# Soluble proteome of Pseudomonas aeruginosa PA14 expressing His6-tagged FlgZ (1 to 309 of 2783)

Pseudomonas aeruginosa PA14 carrying a gentamicin-cassette insertion at the flgZ locus (PA14_20700) and a plasmid expressing His6-tagged FlgZ was grown in LB at 37 °C for 8 h. Cells were sonicated and the lysate cleared by centrifugation. This cleared extract served as the input reference for a Ni-NTA pulldown, where the strain was the negative control against His6-tagged PqsE, a thioesterase of quinolone signal biosynthesis that also binds the quorum-sensing regulator RhlR. FlgZ is a PilZ-domain protein involved in flagellar motility.

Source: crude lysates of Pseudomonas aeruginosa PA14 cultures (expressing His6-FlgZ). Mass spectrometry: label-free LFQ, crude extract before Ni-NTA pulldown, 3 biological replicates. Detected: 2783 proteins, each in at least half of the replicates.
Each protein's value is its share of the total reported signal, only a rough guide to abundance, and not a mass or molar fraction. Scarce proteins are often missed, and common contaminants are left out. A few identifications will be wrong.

1. groEL (Chaperonin GroEL); 2.5%
2. tuf1 (Elongation factor Tu); 2.4%
3. PA14_18690; 2.4%
4. PA14_08820; 1.7%
5. dnaK (Chaperone protein DnaK); 1.3%
6. tsf (Elongation factor Ts); 1.3%
7. PA14_43850; 1.3%
8. ahpC (Alkyl hydroperoxide reductase C); 1.3%
9. PA14_24445; 1.1%
10. PA14_44290; 1.1%
11. rpoC (DNA-directed RNA polymerase subunit beta'); 1.1%
12. PA14_50290; 1%
13. rpoB (DNA-directed RNA polymerase subunit beta); 1%
14. rplB (Large ribosomal subunit protein uL2); 1%
15. PA14_41470; 0.96%
16. PA14_25880; 0.94%
17. PA14_07680; 0.89%
18. PA14_23330; 0.85%
19. PA14_25860; 0.84%
20. PA14_43940; 0.83%
21. PA14_11140 (Putative nonribosomal peptide synthetase); 0.79%
22. rplY (Large ribosomal subunit protein bL25); 0.77%
23. icd (Isocitrate dehydrogenase [NADP]); 0.77%
24. PA14_06000; 0.76%
25. rplA (Large ribosomal subunit protein uL1); 0.74%
26. rplC (Large ribosomal subunit protein uL3); 0.69%
27. PA14_09150; 0.69%
28. pnp (Polyribonucleotide nucleotidyltransferase); 0.68%
29. rplF (Large ribosomal subunit protein uL6); 0.68%
30. rplE (Large ribosomal subunit protein uL5); 0.68%
31. rpsD (Small ribosomal subunit protein uS4); 0.63%
32. rpsB (Small ribosomal subunit protein uS2); 0.63%
33. PA14_41570; 0.62%
34. rpsC (Small ribosomal subunit protein uS3); 0.62%
35. PA14_66290; 0.6%
36. sucC (Succinate--CoA ligase [ADP-forming] subunit beta); 0.55%
37. PA14_34870; 0.55%
38. PA14_56590 (Putative universal stress protein); 0.54%
39. PA14_68330; 0.52%
40. glcB (Malate synthase G); 0.51%
41. PA14_56780; 0.5%
42. infB (Translation initiation factor IF-2); 0.48%
43. PA14_44010; 0.48%
44. PA14_43970; 0.47%
45. PA14_60190; 0.44%
46. ppsA (Phosphoenolpyruvate synthase); 0.44%
47. PA14_66310; 0.43%
48. PA14_68340; 0.42%
49. PA14_33000; 0.41%
50. PA14_49460; 0.4%
51. rplD (Large ribosomal subunit protein uL4); 0.4%
52. PA14_66260; 0.38%
53. PA14_21030; 0.37%
54. PA14_54170; 0.35%
55. PA14_54640 (Probable enoyl-CoA hydratase/isomerase); 0.33%
56. PA14_16630 (Putative outer membrane protein, OmpA); 0.33%
57. PA14_44000; 0.33%
58. PA14_25660; 0.32%
59. tig (Trigger factor); 0.31%
60. PA14_09400; 0.3%
61. rpoA (DNA-directed RNA polymerase subunit alpha); 0.3%
62. aspS (Aspartate--tRNA(Asp/Asn) ligase); 0.3%
63. atpA (ATP synthase subunit alpha); 0.28%
64. PA14_62770; 0.28%
65. PA14_58330 (DUF541 domain-containing protein); 0.28%
66. fadB (Fatty acid oxidation complex subunit alpha); 0.27%
67. PA14_51420; 0.26%
68. PA14_39890; 0.26%
69. PA14_30180; 0.26%
70. PA14_24270; 0.25%
71. PA14_15310; 0.25%
72. PA14_06750; 0.25%
73. PA14_41440; 0.25%
74. PA14_52720; 0.25%
75. ahcY (Adenosylhomocysteinase); 0.24%
76. atpD (ATP synthase subunit beta); 0.24%
77. PA14_25560; 0.24%
78. PA14_62910; 0.24%
79. PA14_53070; 0.23%
80. adk (Adenylate kinase); 0.23%
81. PA14_07130; 0.22%
82. PA14_60800; 0.22%
83. PA14_30800 (Putative nitroreductase); 0.22%
84. PA14_22020; 0.22%
85. PA14_03450; 0.22%
86. PA14_07520; 0.21%
87. PA14_34840 (Putative non-ribosomal peptide synthetase); 0.2%
88. PA14_20140; 0.2%
89. PA14_38630; 0.19%
90. PA14_67600; 0.18%
91. gap2 (Glyceraldehyde-3-phosphate dehydrogenase-like protein); 0.18%
92. PA14_23260; 0.18%
93. guaA (GMP synthase [glutamine-hydrolyzing]); 0.18%
94. efp (Elongation factor P); 0.18%
95. PA14_20700 (Putative glycosyltransferase); 0.18%
96. PA14_64110; 0.18%
97. PA14_66680; 0.18%
98. leuS (Leucine--tRNA ligase); 0.18%
99. purA (Adenylosuccinate synthetase); 0.18%
100. eno (Enolase); 0.18%
101. cpbD (Chitin-binding protein CbpD); 0.18%
102. metG (Methionine--tRNA ligase); 0.17%
103. PA14_07230; 0.17%
104. PA14_53950; 0.17%
105. PA14_29940; 0.17%
106. PA14_02220 (Putative chemotaxis transducer); 0.17%
107. PA14_08710; 0.17%
108. PA14_23420 (Putative zinc-binding dehydrogenase); 0.17%
109. PA14_53970 (aconitate hydratase); 0.17%
110. frr (Ribosome-recycling factor); 0.17%
111. PA14_35490; 0.16%
112. PA14_41240; 0.16%
113. csy3 (CRISPR-associated protein Csy3); 0.16%
114. PA14_20750 (Putative chemotaxis signal transduction protein); 0.16%
115. PA14_39925; 0.16%
116. tal (Transaldolase); 0.16%
117. PA14_30230; 0.16%
118. PA14_68200; 0.16%
119. PA14_05510 (UPF0312 protein PA14_05510); 0.16%
120. PA14_69230; 0.16%
121. PA14_38660; 0.16%
122. secA (Protein translocase subunit SecA); 0.16%
123. PA14_35500; 0.16%
124. PA14_17580 (Xylulose 5-phosphate/Fructose 6-phosphate phosphoketolase N-terminal domain-containing protein); 0.16%
125. PA14_41220; 0.15%
126. PA14_57050 (2,3-dihydroxy-2,3-dihydro-p-cumate dehydrogenase); 0.15%
127. PA14_19120; 0.15%
128. PA14_54390; 0.15%
129. PA14_46910; 0.15%
130. PA14_44030; 0.15%
131. ilvC (Ketol-acid reductoisomerase (NADP(+))); 0.15%
132. PA14_03430; 0.15%
133. PA14_57210; 0.15%
134. PA14_52800; 0.15%
135. ileS (Isoleucine--tRNA ligase); 0.14%
136. PA14_69470; 0.14%
137. metK (S-adenosylmethionine synthase); 0.14%
138. PA14_00050; 0.14%
139. PA14_31530 (Putative acyl-CoA thiolase); 0.14%
140. PA14_66875; 0.14%
141. PA14_00020; 0.14%
142. PA14_23370; 0.13%
143. PA14_71630; 0.13%
144. PA14_24980 (MOSC domain-containing protein); 0.13%
145. PA14_15740; 0.13%
146. PA14_34460 (Putative alkylhydroperoxidase); 0.13%
147. PA14_38480; 0.13%
148. PA14_44070; 0.13%
149. pyrG (CTP synthase); 0.13%
150. PA14_46890 (Putative short-chain dehydrogenase); 0.13%
151. PA14_70140; 0.13%
152. PA14_14440; 0.13%
153. dapB (4-hydroxy-tetrahydrodipicolinate reductase); 0.13%
154. PA14_23500; 0.13%
155. purC (Phosphoribosylaminoimidazole-succinocarboxamide synthase); 0.13%
156. PA14_53940; 0.13%
157. PA14_28660; 0.13%
158. PA14_30280; 0.12%
159. PA14_35530; 0.12%
160. proS (Proline--tRNA ligase); 0.12%
161. glyS (Glycine--tRNA ligase beta subunit); 0.12%
162. PA14_56240; 0.12%
163. PA14_39880; 0.12%
164. PA14_69370; 0.12%
165. PA14_67560; 0.12%
166. PA14_51270; 0.12%
167. PA14_65200; 0.12%
168. PA14_30050; 0.12%
169. PA14_54210; 0.12%
170. PA14_68350; 0.11%
171. PA14_64100; 0.11%
172. PA14_25650; 0.11%
173. PA14_25110; 0.11%
174. PA14_57130 (Nucleotide-binding protein PA14_57130); 0.11%
175. PA14_51410; 0.11%
176. PA14_38640; 0.11%
177. PA14_53010; 0.11%
178. PA14_38590; 0.11%
179. PA14_37745 (Probable carbamoyl transferase); 0.11%
180. PA14_05560; 0.11%
181. thrS (Threonine--tRNA ligase); 0.11%
182. pckA (Phosphoenolpyruvate carboxykinase (ATP)); 0.11%
183. PA14_31510 (Putative short-chain dehydrogenase); 0.11%
184. PA14_72540 (Vitamin B12-dependent ribonucleotide reductase); 0.11%
185. fabV (Enoyl-[acyl-carrier-protein] reductase [NADH]); 0.11%
186. PA14_68170; 0.1%
187. accA (Acetyl-coenzyme A carboxylase carboxyl transferase subunit alpha); 0.1%
188. PA14_38350; 0.1%
189. PA14_40830; 0.1%
190. PA14_04110; 0.1%
191. PA14_51880; 0.1%
192. PA14_68700; 0.1%
193. PA14_21880; 0.1%
194. PA14_01730 (ADP/GDP-polyphosphate phosphotransferase); 0.1%
195. PA14_09630 (3-methylmercaptopropionyl-CoA dehydrogenase); 0.1%
196. PA14_69240; 0.099%
197. PA14_44020; 0.098%
198. PA14_51530; 0.097%
199. PA14_29130 (Putative ATPase, AAA family); 0.097%
200. PA14_05840; 0.097%
201. PA14_53220; 0.096%
202. alaS (Alanine--tRNA ligase); 0.096%
203. algC (Phosphomannomutase/phosphoglucomutase); 0.096%
204. PA14_58300 (Putative DNA-binding response regulator); 0.095%
205. PA14_29110; 0.094%
206. accD (Acetyl-coenzyme A carboxylase carboxyl transferase subunit beta); 0.094%
207. lysS (Lysine--tRNA ligase); 0.093%
208. clpX (ATP-dependent Clp protease ATP-binding subunit ClpX); 0.093%
209. PA14_68190; 0.092%
210. fabB (3-oxoacyl-[acyl-carrier-protein] synthase 1); 0.092%
211. napA (Periplasmic nitrate reductase); 0.091%
212. PA14_22910; 0.091%
213. PA14_62230 (Aminoglycoside phosphotransferase domain-containing protein); 0.091%
214. pyrH (Uridylate kinase); 0.09%
215. PA14_23380; 0.088%
216. PA14_36810; 0.087%
217. nadE (NH(3)-dependent NAD(+) synthetase); 0.087%
218. msrA (Peptide methionine sulfoxide reductase MsrA); 0.086%
219. PA14_46970; 0.085%
220. PA14_16950; 0.085%
221. PA14_56220 (Putative universal stress protein); 0.084%
222. PA14_28710; 0.084%
223. pgk (Phosphoglycerate kinase); 0.084%
224. PA14_59840 (Uncharacterized protein); 0.083%
225. PA14_11810 (Putative aldehyde dehydrogenase); 0.083%
226. PA14_37710; 0.082%
227. PA14_72260 (Putative acetyltransferase); 0.081%
228. PA14_17050; 0.081%
229. grpE (Protein GrpE); 0.081%
230. PA14_33040; 0.08%
231. PA14_20200; 0.08%
232. PA14_57275; 0.08%
233. sthA (Soluble pyridine nucleotide transhydrogenase); 0.08%
234. PA14_73330; 0.079%
235. PA14_16370 (Putative membrane protein); 0.079%
236. PA14_52790; 0.079%
237. PA14_43840 (Putative dienelactone hydrolase family protein); 0.078%
238. kdsA (2-dehydro-3-deoxyphosphooctonate aldolase); 0.078%
239. ubiE (Ubiquinone/menaquinone biosynthesis C-methyltransferase UbiE); 0.078%
240. iscS (Cysteine desulfurase IscS); 0.078%
241. xpt (Xanthine phosphoribosyltransferase); 0.077%
242. PA14_73170; 0.077%
243. PA14_21820 (Peptidyl-prolyl cis-trans isomerase); 0.077%
244. PA14_21020 (Putative non-ribosomal peptide synthetase); 0.077%
245. PA14_27730; 0.076%
246. lpxC (UDP-3-O-acyl-N-acetylglucosamine deacetylase); 0.076%
247. pyrE (Orotate phosphoribosyltransferase); 0.076%
248. PA14_38440; 0.075%
249. hemL (Glutamate-1-semialdehyde 2,1-aminomutase); 0.075%
250. PA14_61770; 0.075%
251. PA14_60550 (endopeptidase La); 0.075%
252. PA14_57570 (Ubiquinol-cytochrome c reductase iron-sulfur subunit); 0.074%
253. PA14_14680; 0.074%
254. PA14_63990; 0.074%
255. PA14_22890; 0.073%
256. PA14_15590 (DEAD/DEAH-box helicase domain-containing protein); 0.073%
257. PA14_71650; 0.073%
258. betB (Betaine aldehyde dehydrogenase); 0.072%
259. PA14_04650; 0.072%
260. PA14_48760; 0.072%
261. PA14_72490; 0.071%
262. PA14_66460 (Putative universal stress protein); 0.071%
263. rpiA (Ribose-5-phosphate isomerase A); 0.071%
264. atpG (ATP synthase gamma chain); 0.071%
265. argS (Arginine--tRNA ligase); 0.07%
266. PA14_51390; 0.07%
267. PA14_38470; 0.07%
268. PA14_05220 (Cysteine synthase B); 0.069%
269. PA14_33010; 0.069%
270. argB (Acetylglutamate kinase); 0.069%
271. PA14_05590; 0.069%
272. PA14_21230; 0.069%
273. PA14_03900; 0.068%
274. hslU (ATP-dependent protease ATPase subunit HslU); 0.067%
275. PA14_21175 (Putative ABC-type phosphate/phosphonate transport system, periplasmic component); 0.067%
276. PA14_69190; 0.066%
277. PA14_00790; 0.066%
278. PA14_11690; 0.066%
279. PA14_54480 (Folate-binding protein); 0.066%
280. opgG (Glucans biosynthesis protein G); 0.066%
281. PA14_41020; 0.065%
282. PA14_53480; 0.065%
283. PA14_40890 (Putative short-chain dehydrogenase); 0.065%
284. PA14_18120; 0.065%
285. PA14_08370; 0.065%
286. pepA (Probable cytosol aminopeptidase); 0.065%
287. PA14_18140; 0.065%
288. PA14_32280 (Immunity protein Imm33 domain-containing protein); 0.064%
289. PA14_52670; 0.064%
290. PA14_64930 (Putative ADP-ribose pyrophosphatase); 0.064%
291. PA14_52990; 0.063%
292. PA14_50880 (Probable outer membrane protein); 0.063%
293. PA14_68360 (Putative beta-ketoacyl synthase); 0.063%
294. PA14_65605; 0.063%
295. PA14_36630; 0.063%
296. PA14_52180; 0.063%
297. PA14_17570 (Putative metallo-beta-lactamase superfamily protein); 0.062%
298. ligA (DNA ligase); 0.062%
299. glnS (Glutamine--tRNA ligase); 0.062%
300. PA14_44470; 0.061%
301. PA14_05230 (Probable cystathionine gamma-lyase); 0.061%
302. PA14_16260 (Putative oxidoreductase, FAD/FMN-binding); 0.06%
303. gatA (Glutamyl-tRNA(Gln) amidotransferase subunit A); 0.06%
304. PA14_53590 (Uncharacterized protein); 0.06%
305. PA14_16690; 0.059%
306. cas6f (CRISPR-associated endonuclease Cas6/Csy4); 0.059%
307. lepA (Elongation factor 4); 0.059%
308. PA14_58150; 0.059%
309. PA14_44350; 0.059%

The most abundant proteins are the chaperones GroEL and DnaK, elongation factors Tu and Ts, alkyl hydroperoxide reductase C, RNA polymerase subunits and many ribosomal proteins, as expected for a growing bacterial culture. Many proteins carry only PA14 locus tags without a descriptive name. The extract is a cleared lysate, so membrane and insoluble proteins are likely under-represented.